Title: Cysteine rich protein 1 (CRIP1) in Gallus gallus [A0A8V0YKN7]

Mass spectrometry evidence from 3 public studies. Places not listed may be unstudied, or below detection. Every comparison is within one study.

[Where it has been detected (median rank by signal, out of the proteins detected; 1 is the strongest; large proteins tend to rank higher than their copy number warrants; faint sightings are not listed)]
DT40 cells [#1100 of 4100 (1 study)]
bursa of Fabricius (Gallus gallus with Reticuloendotheliosis virus) [#1900 of 5600 (1 study)]
liver [#2000 of 5300 (1 study)]

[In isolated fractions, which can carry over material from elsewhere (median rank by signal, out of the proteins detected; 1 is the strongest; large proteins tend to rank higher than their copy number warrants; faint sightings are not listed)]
DT40 cells, chromatin [#680 of 4200 (1 study)]